**Sus scrofa RNA helicase (DDX54)**

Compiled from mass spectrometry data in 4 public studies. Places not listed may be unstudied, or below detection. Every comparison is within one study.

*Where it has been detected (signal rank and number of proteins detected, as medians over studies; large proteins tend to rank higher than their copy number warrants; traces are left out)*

- pancreatic ductal organoids | rank 2200 of 8300 (1 study)
- jejunum | rank 2300 of 3500 (1 study)
- pancreas | rank 3700 of 6900 (1 study)
- anterior pituitary cells | rank 4200 of 6400 (1 study)